PP_4289 (Cytochrome c domain-containing protein) in Pseudomonas putida [Q88F11]

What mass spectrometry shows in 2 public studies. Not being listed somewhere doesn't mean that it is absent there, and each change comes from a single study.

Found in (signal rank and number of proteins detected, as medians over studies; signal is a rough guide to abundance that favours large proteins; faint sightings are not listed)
- cultured cells: #1700 of 3700 (1 study)

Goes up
- isoprenol vs no isoprenol [Pseudomonas putida KT2440 strain HGL0638 cultured in M9 glucose medium]: 2× (n=3)

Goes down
- 0.5 uM PQQ vs DMSO, start-phase culture [Pseudomonas putida KT2440 cells]: 1.7× (n=4)